**Drosophila melanogaster eIF-4B Eukaryotic initiation factor 4B**

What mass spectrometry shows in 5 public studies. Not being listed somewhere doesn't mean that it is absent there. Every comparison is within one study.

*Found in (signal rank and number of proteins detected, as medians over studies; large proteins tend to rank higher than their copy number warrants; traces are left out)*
- whole body  rank 580 of 3100 (1 study)
- S2R+ cells  rank 990 of 4200 (1 study)
- male accessory gland  rank 750 of 1500 (1 study)
- head  rank 1700 of 5300 (1 study)

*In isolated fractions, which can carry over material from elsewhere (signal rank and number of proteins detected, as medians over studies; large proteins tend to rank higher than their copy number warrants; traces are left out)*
- L2-4 cells, chromatin  rank 200 of 3400 (1 study)
- L2-4 cells, final pellet  rank 240 of 3300 (1 study)
- L2-4 cells, soluble nuclear extract  rank 270 of 3800 (1 study)
- L2-4 cells, cytoplasm  rank 530 of 3300 (1 study)
- L2-4 cells, membranes  rank 660 of 3900 (1 study)